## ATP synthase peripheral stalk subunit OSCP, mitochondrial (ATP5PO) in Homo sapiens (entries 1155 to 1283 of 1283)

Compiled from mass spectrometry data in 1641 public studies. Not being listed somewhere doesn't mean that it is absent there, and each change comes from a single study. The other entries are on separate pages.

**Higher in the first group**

  culture supernatant of human THP-1 cells; TNF plus cycloheximide (24 h) vs before treatment: quantified only in 24 h (n=4)
  PMA-differentiated human THP-1 macrophages; MVA infection (12 h) vs mock-infected (12 h): 1.4-fold (n=2)
  PMA-differentiated human THP-1 macrophages; MVA infection with cytosine arabinoside (12 h) vs mock-infected (12 h): 1.3-fold (n=2)
  PMA-differentiated human THP-1 macrophages vs human THP-1 cells; PMA-differentiated M0 macrophages vs undifferentiated THP-1 monocytes: 2.5-fold (n=3)
  human U937 promonocytic cells; DON vs untreated: 1.3-fold (n=3)
  human U937 promonocytic cells; DON plus prostratin vs untreated: 1.4-fold (n=3)
  human UM-Chor1 chordoma cells expressing Cas9; TBXT-inhibiting DARPin D4 vs control DARPin E3_5, both with non-targeting sgRNA: 1.5-fold (n=3)
  tissue-engineered human veins; reconditioning with whole blood vs decellularized: 4.3-fold (n=15)

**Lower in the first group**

  human acute myeloid leukaemia cells; TGS1 knockdown vs control shRNA: 1.9-fold (n=3)
  primary B cells isolated from human peripheral blood and cultured; EBV infection (2 days) vs uninfected: 1.4-fold (n=3)
  primary B cells isolated from human peripheral blood and cultured; EBV infection (4 days) vs uninfected: 1.4-fold (n=3)
  primary B cells isolated from human peripheral blood and cultured; EBV infection (7 days) vs uninfected: 1.4-fold (n=3)
  large extracellular vesicles isolated from blood plasma of healthy adults; 7 days storage vs immediate processing, citrate tube: 3.9-fold (n=3)
  human BT-549 breast cancer cells vs human MCF-10A breast epithelial cells; BT-549 triple-negative breast cancer cells vs non-tumorigenic MCF-10A cells: 3.3-fold (n=9)
  engineered cardiac microtissues from human embryonic stem cell-derived cardiomyocytes and fibroblasts; hESC-macrophage engraftment vs no macrophages, day 14: 1.5-fold (n=9)
  extracellular vesicles isolated from the interstitium of human colon tissue; colon tumour vs non-tumour mucosa: 1.9-fold (n=10)
  formalin-fixed paraffin-embedded tissue from colorectal cancer patients; primary colorectal cancer tumour vs normal colon tissue: 1.6-fold (n=16)
  colorectal carcinoma tissue vs colorectal adenoma tissue; colorectal cancer vs adenoma: 1.9-fold (n=30)
  colorectal adenocarcinoma tissue of colorectal cancer patients vs colonic mucosa of colorectal cancer patients; colorectal adenocarcinoma vs matched benign colonic mucosa: 1.8-fold (n=15)
  culture medium of human HaCaT keratinocytes; IL-1β vs vehicle control: 2.9-fold (n=5)
  left ventricular heart tissue of humans; Barth syndrome vs non-failing donors: 2.3-fold (n=13)
  human HEK293 cells; MFN2 knockout vs wild type: 1.8-fold (n=5)
  human HEK293 cells; ATP5F1B knockout vs wild type: 180-fold (n=3)
  mitoplasts from human HEK293 cells; ATPAF1, ATPAF2 and FMC1 triple knockout vs wild type: 5.4-fold (n=2)
  hepatic progenitor cells (day 9 of differentiation) derived from human embryonic stem cells; HNF4A DNA-binding domain deletion vs wild type, at day 9: 1.9-fold (n=4)
  immature hepatocytes (day 16 of differentiation) derived from human embryonic stem cells; HNF4A DNA-binding domain deletion vs wild type, at day 16: 1.5-fold (n=4)
  human HT-29 colorectal adenocarcinoma cells; 25 µM mitragynine (24 h) vs DMSO vehicle: 1.5-fold (n=5)
  human induced pluripotent stem cells differentiated into keratinocytes in culture; passage 0 vs day 17 of differentiation: 1.6-fold (n=5)
  human K029A melanoma cells; chronic BRAF-inhibitor resistant vs parental, both DMSO-treated: 1.5-fold (n=3)
  lysosomes isolated by Lyso-IP from human K562 CRISPRi cells (total lysosomal extract); MYLIP knockdown vs non-targeting control: 1.4-fold (n=3)
  kidney organoids differentiated from human induced pluripotent stem cells; day 34 vs day 22 of differentiation: 1.7-fold (n=3)
  liver tissue from patients with hepatocellular carcinoma; hepatocellular carcinoma tumor vs adjacent non-tumor tissue: 1.9-fold (n=124)
  formalin-fixed paraffin-embedded liver tissue from patients with hepatocellular carcinoma; lymphocyte-rich hepatocellular carcinoma vs adjacent normal tissue: 1.8-fold (n=13)
  RIPA-soluble protein fraction of human liver tissue; severe alcohol-related hepatitis vs healthy liver: 2.5-fold (n=11)
  RIPA-insoluble protein fraction of human liver tissue; severe alcohol-related hepatitis vs healthy liver: 1.9-fold (n=11)
  RIPA-insoluble protein fraction of human liver tissue; severe alcohol-related hepatitis vs alcohol-related cirrhosis: 2.3-fold (n=11)
  membrane proteins from human lung adenocarcinoma cell lines; CL1-5 cell line vs CL1-0 cell line: 2.6-fold (n=3)
  human MDA-MB-231 triple-negative breast cancer cells; TR-57 (150 nM, 48 h) vs DMSO vehicle: 2.7-fold (n=11)
  human MDA-MB-231 breast cancer cells vs human MCF-10A breast epithelial cells; MDA-MB-231 triple-negative breast cancer cells vs non-tumorigenic MCF-10A cells: 5.4-fold (n=9)
  human MIA PaCa-2 pancreatic cancer cells; ERR1 shRNA vs scrambled shRNA: 1.6-fold (n=3)
  human OVCAR-8 ovarian cancer cells; ATG9A knockout vs sgGAL4 control: 1.8-fold (n=3)
  human induced pluripotent stem cell-derived retinal pigment epithelium monolayers; 48 h after enzymatic dissociation vs undissociated monolayer: 1.4-fold (n=3)
  human RPTEC/TERT1 renal proximal tubular epithelial cells; FLCN knockout vs FLCN wild-type: 1.7-fold (n=3)
  full-thickness skin biopsies from leg wounds of healthy older adults; 2 days after wounding vs 1 day after wounding: 1.4-fold (n=14)
  sonicate fluid from arthroplasty components removed at revision surgery from people; periprosthetic joint infection vs non-infectious arthroplasty failure: 2.1-fold (n=24)
  human SW620 colorectal adenocarcinoma cells vs human SW480 colorectal adenocarcinoma cells; SW620 vs SW480 cells: 1.4-fold (n=3)
  decalcified lumbar vertebral cancellous bone from human cadavers; osteoblastic vs osteolytic prostate cancer bone metastasis: 1.9-fold (n=14)

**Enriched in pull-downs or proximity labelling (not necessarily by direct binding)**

  anti-HA pull-downs from human A549 cells expressing HA-tagged viral proteins; HA-SARS-CoV ORF9b pull-down vs control pull-down: 3-fold (n=4)
  anti-HA pull-downs from human A549 cells expressing HA-tagged viral proteins; HA-SARS-CoV NSP6 pull-down vs control pull-down: 10-fold (n=4)
  anti-HA pull-downs from human A549 cells expressing HA-tagged viral proteins; HA-SARS-CoV-2 NSP6 pull-down vs control pull-down: 16-fold (n=4)
  anti-V5 pull-downs from human A549 cells expressing doxycycline-induced V5-tagged proteins; V5-FFAR2 pull-down vs V5-EGFP pull-down, both after IFNα: quantified only in FFAR2 IFN (n=3)
  anti-V5 pull-downs from human A549 cells expressing doxycycline-induced V5-tagged proteins; V5-MSR1 pull-down vs V5-EGFP pull-down, both after IFNα: quantified only in MSR1 IFN (n=3)
  anti-V5 pull-downs from human A549 cells expressing doxycycline-induced V5-tagged proteins; V5-MX2 pull-down vs V5-EGFP pull-down, both after IFNα: quantified only in MX2 IFN (n=3)
  anti-FLAG pull-downs from human cultured cells; COX4-Flag pull-down vs COA7 knockout control: 2.5-fold (n=3)
  anti-FLAG pull-downs from human cultured cells; TMEM126A-Flag pull-down vs wild-type control, digitonin: 2.4-fold (n=3)
  streptavidin pull-downs from human cultured cells expressing BirA*-Flag fusions; PHB2-BirA*-Flag pull-down vs BirA*-Flag alone: 4.1-fold (n=3)
  streptavidin bead pull-downs from lysates of differentiated human KM571 muscle cells; LNA phosphorothioate SSO pull-down vs beads alone: 4.1-fold (n=3)
  streptavidin bead pull-downs from lysates of differentiated human KM571 muscle cells; tcDNA TSB-C1 pull-down vs beads alone: 5.3-fold (n=3)
  streptavidin bead pull-downs from lysates of differentiated human KM571 muscle cells; tcDNA TSB-T3 pull-down vs beads alone: 5.3-fold (n=3)
  streptavidin pull-downs of BioID-labelled proteins from human Flp-In T-REx 293 cells; UXT BioID vs EGFP BioID, with FBS: 2-fold (n=3)
  anti-HA pull-downs from human glioblastoma cells; CD47 pull-down vs control vector: quantified only in CD47 full length (n=3)
  lysosome immunoprecipitates (LysoIP, HA-tagged) from patient-derived glioblastoma stem-like cells vs FLAG-tag control immunoprecipitates from patient-derived glioblastoma stem-like cells; HA lysosome IP vs FLAG control IP, both DMSO-treated: 2.1-fold (n=4)
  anti-FLAG pull-downs from human HEK293 cells; FLAG-SFXN4 pull-down vs control pull-down: 3.2-fold (n=3)
  anti-FLAG pull-downs from human HEK293 cells; COX4-FLAG pull-down vs untagged control: 7.6-fold (n=3)
  GFP-Trap pull-downs from human HEK293 Flp-In T-REx cells; ATP5MG-tFT pull-down vs ILE-Deg-tFT pull-down: 3.3-fold (n=4)
  GFP-Trap pull-downs from human HEK293 Flp-In T-REx cells; ATP5MG-tFT pull-down vs pull-down from cells without fusion protein: 3.1-fold (n=4)
  APEX2 proximity-labelling streptavidin pull-downs from human HEK293 Flp-In T-REx cells; APEX2-ULK1 vs APEX2 alone, both with FIP200 siRNA: 2.8-fold (n=3)
  anti-GFP pull-downs from human HEK293 cells infected with ASFV; GFP-MGF360-21R pull-down vs GFP alone: 2.2-fold (n=3)
  streptavidin pull-downs of biotin-labelled proteins from human HEK293 cells expressing mitochondrial matrix-targeted APEX2; MTS-APEX2 labelling pull-down vs negative control: 46-fold (n=3)
  antibody-guided proximity-labeling pull-downs from human HEK293T cells; anti-SSBP1 antibody vs control IgG: 7.7-fold (n=3)
  streptavidin pull-downs from human HEK293T cells transiently expressing BirA* fusion proteins; BirA*-PHF21A pull-down vs BirA*-NLS: 3-fold (n=3)
  Strep-Tactin pull-downs from human HEK293T whole cell extract; Strep-tagged ubiquitin pull-down vs empty beads: quantified only in Ub wild type (n=3)
  GFP-Trap pull-downs from human HEK293T cells transiently expressing split-Venus constructs; ARL6IP1 homodimer (V1-ARL6IP1/V2-ARL6IP1) pull-down vs Venus control: 2.5-fold (n=3)
  GFP-Trap pull-downs from human HEK293T cells transiently expressing split-Venus constructs; ARL6IP1-FAM134B heterodimer (V1-ARL6IP1/V2-FAM134B) pull-down vs Venus control: 2.7-fold (n=3)
  anti-GFP BiCAP pull-downs from human HEK293T cells co-expressing V1 and V2 constructs; FAM134B BiCAP pull-down vs control vector pull-down: 2.5-fold (n=3)
  anti-GFP BiCAP pull-downs from human HEK293T cells co-expressing V1 and V2 constructs; FAM134B BiCAP pull-down vs control vector pull-down, both with Torin 1: 2.5-fold (n=3)
  click chemistry streptavidin pull-downs (hydroxylamine eluted) from human HEK293T cells; alk-16 labelling vs DMSO, both hydroxylamine eluted: 2.4-fold (n=3)
  Af1521 macrodomain pull-downs from human HEK293T cells expressing YFP-PARP14 vs empty control-bead pull-downs from human HEK293T cells expressing YFP-PARP14; Af1521 beads vs empty beads, with macrodomain 1 mutant PARP14 expressed: 2.1-fold (n=5, technical repeats)
  Strep-Tactin pull-downs from human HEK293T cells transiently transfected with Strep/FLAG-tagged bait; TTC30A wild type pull-down vs RAF1 control pull-down: 2.7-fold (n=6)
  APEX proximity-labelling pull-downs from human HEK293T cells; APEX-p62 pull-down vs APEX alone: 2.3-fold (n=5)
  anti-FLAG/STREP affinity purifications from human HEK293T cells; FLAG-STREP-Elongin-C/MYC-Elongin-B pull-down vs FLAG-STREP empty vector pull-down: 2.2-fold (n=3)
  anti-FLAG pull-downs from human HEK293T cells expressing dCas9 and a CXCR4-targeting gRNA; MCP-MLLx3-HSF1 pull-down vs unfused MCP pull-down: 2.3-fold (n=4)
  anti-FLAG pull-downs from human HEK293T cells expressing dCas9 and a CXCR4-targeting gRNA; MCP-HSF1-BEL1 pull-down vs unfused MCP pull-down: 2.4-fold (n=4)
  anti-FLAG pull-downs from human HEK293T cells expressing dCas9 and a CXCR4-targeting gRNA; MCP-BEL1-VP16x2 pull-down vs unfused MCP pull-down: 5.3-fold (n=4)
  anti-FLAG pull-downs from human HEK293T cells expressing dCas9 and a CXCR4-targeting gRNA; MCP-VP16x2-BEL1 pull-down vs unfused MCP pull-down: 4.9-fold (n=4); this study has 2 more such comparisons
  anti-His pull-downs from human HEK293T Flp-In T-REx cells after DSP cross-linking and digitonin lysis; AFG3L2-His pull-down vs cells without His-tagged bait: 7.1-fold (n=4)
  anti-His pull-downs from human HEK293T Flp-In T-REx cells after DSP cross-linking and digitonin lysis; AFG3L2 E408Q-His pull-down vs cells without His-tagged bait: 4.6-fold (n=4)
  anti-V5 immunoprecipitates from human HK-2 cells overexpressing FRMD3-V5 vs anti-V5 immunoprecipitates from human HK-2 cells transduced with empty vector; FRMD3-V5 anti-V5 pull-down vs empty vector anti-V5 pull-down: 7.5-fold (n=3)
  streptavidin pull-downs from patient-derived glioblastoma culture U3017MG; surface-biotinylated capture vs control capture, hypoxia: 5.8-fold (n=3)
  streptavidin pull-downs from patient-derived glioblastoma culture U3017MG; endocytosed biotinylated capture vs control capture, hypoxia: 6.2-fold (n=3)
  BioID proximity-labelled proteins from human T-REx HEK293 cells; Env BioID vs negative control: 5.8-fold (n=4)
  BioID proximity-labelled proteins from human T-REx HEK293 cells; NS4B BioID vs negative control: 6.4-fold (n=4)
  anti-GFP nanobody pull-downs from nuclear extracts of human U2OS cells; YFP-PML pull-down vs wild-type control pull-down, both untreated: 3.3-fold (n=4)
  anti-GFP pull-downs from human U2OS cells; GFP-FAM134B pull-down vs GFP alone: 5.3-fold (n=3)
  anti-GFP pull-downs from human U2OS cells; GFP-VPS4a pull-down vs GFP control pull-down: quantified only in VPS4a bait (n=3)
  streptavidin pull-downs from human U87MG glioma cells; endocytosed biotinylated capture vs control capture, hypoxia: 3.6-fold (n=3)

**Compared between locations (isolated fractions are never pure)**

  Homo sapiens; primary adipocytes vs stromal vascular fraction: 2-fold higher (n=7)
  guanidine-HCl extracts of thoracic aortic aneurysm tissue from patients; anion exchange late peak vs protein extract: 9-fold lower (n=3)
  extracellular vesicles isolated by density gradient from postmortem brain tissue of individuals with Alzheimer's disease; density fraction 7 (mitochondria-enriched EVs) vs fraction 4 (endo-lysosomal-enriched EVs): 5.4-fold higher (n=8)
  extracellular vesicles isolated by density gradient from postmortem brain tissue of individuals with Alzheimer's disease; density fraction 8 vs fraction 1: 34-fold higher (n=5)
  archival FFPE triple-negative breast cancer tissue, laser-microdissected cellular neighborhoods; immune-enriched vs tumor-enriched cellular neighborhood: 1.6-fold lower (n=4)
  Homo sapiens CD4+ T cells; membrane/organelle fraction vs cytosol, resting cells: 4.9-fold higher (n=3)
  Homo sapiens; CD8+ T cells vs B cells: 1.8-fold lower (n=4)
  Homo sapiens cultured cells; nucleus vs cytoplasm in mock-infected cells: 5-fold lower (n=4)
  laser-capture microdissected formalin-fixed lung tissue from humans; fibroblastic foci vs IPF alveoli: 2-fold lower (n=12)
  Homo sapiens foreskin fibroblasts; nuclear vs cytoplasmic fraction, mock-infected: 6-fold lower (n=3)
  Homo sapiens HEK293F cells; nuclear fraction vs cytoplasmic fraction: 1.8-fold higher (n=4)
  human HEK293T cells expressing cleavable epitope-tagged REEP5; microsomes vs cell lysate: 2.6-fold lower (n=3)
  human HEK293T cells expressing cleavable epitope-tagged SEC61b; microsomes vs cell lysate: 2.6-fold lower (n=3)
  Homo sapiens; hepatic stellate cells vs hepatocytes: 4.1-fold lower (n=3)
  Homo sapiens; HepG2 cells vs PH5CH hepatocytes: 1.7-fold higher (n=3)
  Homo sapiens; Huh-7 Lunet hepatoma cells vs HEK293 cells: 1.5-fold higher (n=4)
  extracellular vesicles from conditioned medium of human Jurkat cells; 100,000 g pellet vs 10,000 g pellet: 18-fold lower (n=3)
  Homo sapiens; KURAMOCHI vs OVSAHO cells: 2.4-fold lower (n=6)
  Homo sapiens; liver sinusoidal endothelial cells vs hepatocytes: 7.8-fold lower (n=3)
  Homo sapiens; low-density vs normal-density neutrophils, both from G-CSF-treated donors: 2-fold higher (n=6)
  Homo sapiens; low-density vs normal-density neutrophils, both after surgery: 2.1-fold higher (n=4)
  extracellular vesicles from human MDA-MB-231 breast cancer cells; MoVes vs small EVs: 130-fold higher (n=3)
  Homo sapiens; hSYN1::dTomato+ neurons vs SOX2::EGFP+ progenitors at day 40: 1.4-fold higher (n=3)
  Homo sapiens; hSYN1::dTomato+ neurons vs SOX2::EGFP+ progenitors at day 60: 1.4-fold higher (n=3)
  Homo sapiens; hSYN1::dTomato+ neurons vs SOX2::EGFP+ progenitors at day 90: 1.4-fold higher (n=3)
  Homo sapiens; PC3 vs 22RV1 cells, both vehicle controls in full medium: 3.4-fold lower (n=2)
  Homo sapiens; subacromial bursa vs supraspinatus tendon: 2-fold higher (n=7)
  human SW480 colorectal cancer cells; small extracellular vesicles vs cell lysate: quantified only in SW480 lysate (n=3)
  human SW480 colorectal cancer cells; small membrane-bound remnants vs cell lysate: 5.4-fold lower (n=3)
  human SW620 colorectal cancer cells; small membrane-bound remnants vs cell lysate: 5.2-fold lower (n=3)
  Homo sapiens trophectoderm stem cells; extracellular vesicles vs whole cell lysate: 5-fold lower (n=6)
  laser-microdissected formalin-fixed post-mortem human brain tissue; white matter vs cortex in control brain: 2.5-fold lower (n=3)

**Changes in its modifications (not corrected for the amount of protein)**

  K51 ubiquitylation (GlyGly on lysine) (P48047): left atrial appendage tissue of patients undergoing cardiac valve surgery; atrial fibrillation vs sinus rhythm: 2-fold higher (n=3)